Title: samhd1 (Deoxynucleoside triphosphate triphosphohydrolase SAMHD1) in Danio rerio

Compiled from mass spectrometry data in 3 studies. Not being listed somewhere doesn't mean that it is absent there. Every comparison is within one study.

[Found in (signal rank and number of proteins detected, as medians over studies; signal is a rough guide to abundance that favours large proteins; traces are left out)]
- larval trunk [#2000 of 5700 (1 study)]
- PAC2 cells [#3400 of 6400 (1 study)]
- sperm [#2900 of 4700 (1 study)]

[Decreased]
- zebrafish PAC2 embryonic cell line cultured cells | day 14 (stationary phase) vs day 8 (exponential phase) | 2× (n=4)
- zebrafish PAC2 embryonic cell line cultured cells | day 28 (late stationary phase) vs day 4 (early exponential phase) | 3.6× (n=3)
- zebrafish PAC2 embryonic cell line cultured cells | day 18 (early stationary phase) vs day 7 (mid-exponential phase) | 2.1× (n=3)